Dmel\CG1371 – Nodal modulator 3 in Drosophila melanogaster

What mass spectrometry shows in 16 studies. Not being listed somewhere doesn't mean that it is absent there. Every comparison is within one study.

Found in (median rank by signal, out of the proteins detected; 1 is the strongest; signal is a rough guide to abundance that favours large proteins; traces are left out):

  S2R+ cells  #150 of 4200 (1 study)
  trachea  #190 of 700 (1 study)
  testis  #840 of 5700 (1 study)
  larva  #820 of 5100 (2 studies, 500 to 1100)
  midgut  #440 of 1400 (2 studies, 360 to 510)
  flight muscle  #550 of 2200 (1 study)
  prepupa  #1100 of 6900 (1 study)
  whole body  #1100 of 4300 (2 studies, 1000 to 1300)
  head  #1400 of 5100 (2 studies, 1400 to 1500)

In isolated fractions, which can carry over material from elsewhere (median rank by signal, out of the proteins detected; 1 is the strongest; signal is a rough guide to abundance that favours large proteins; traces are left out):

  S2 cells, lipid droplets  #200 of 4100 (1 study)
  L2-4 cells, soluble nuclear extract  #510 of 3800 (1 study)
  Kc167 cells, nucleus  #680 of 3600 (1 study)
  L2-4 cells, membranes  #760 of 3900 (1 study)
  L2-4 cells, chromatin  #730 of 3400 (1 study)
  L2-4 cells, final pellet  #790 of 3300 (1 study)

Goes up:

  indirect flight muscles of adult Drosophila melanogaster; salm knockdown vs wild type: 1.6x (n=2)

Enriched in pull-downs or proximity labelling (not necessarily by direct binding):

  NeutrAvidin pull-downs of biotinylated proteins from fat body of Drosophila melanogaster larvae 6 h after wing imaginal disc ablation; Golgi Mgat2-TurboID vs cytosolic V5-TurboID labeling: 110x (n=3)
  NeutrAvidin pull-downs of biotinylated proteins from fat body of Drosophila melanogaster larvae 6 h after wing imaginal disc ablation; ER BirA*G3-ER vs cytosolic V5-TurboID labeling: 130x (n=3)
  NeutrAvidin pull-downs of biotinylated proteins from fat body of Drosophila melanogaster larvae 6 h after wing imaginal disc ablation; Golgi Mgat2-TurboID vs lacZ without TurboID: 100x (n=3)
  NeutrAvidin pull-downs of biotinylated proteins from fat body of Drosophila melanogaster larvae 0 h after wing imaginal disc ablation; Golgi Mgat2-TurboID vs cytosolic V5-TurboID labeling: 300x (n=3); this study has 4 more such comparisons
  streptavidin pull-downs of biotinylated proteins from Drosophila S2 cells; dSTING-MiniTurbo pull-down vs EGFP control: 11x (n=6)

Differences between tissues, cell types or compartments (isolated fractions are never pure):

  Drosophila melanogaster; jump muscle vs flight muscle: 1.7x higher (n=2)